# Phenethyl isothiocyanate

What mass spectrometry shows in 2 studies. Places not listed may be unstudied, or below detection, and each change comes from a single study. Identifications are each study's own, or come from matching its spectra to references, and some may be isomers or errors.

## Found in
- root (Brassica oleracea): 1 study
- stem (Brassica oleracea): 1 study
- urine (Homo sapiens): 1 study

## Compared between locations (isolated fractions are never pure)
- bulb middle part vs bulb core, in kohlrabi (Brassica oleracea var. gongylodes) plants grown in a phytochamber: 6.5-fold higher (n=10)
- bulb peel vs bulb core, in kohlrabi (Brassica oleracea var. gongylodes) plants grown in a phytochamber: 2.1-fold higher (n=10)
- root vs stem, in kohlrabi (Brassica oleracea var. gongylodes) plants grown in a phytochamber: 2.7-fold higher (n=10)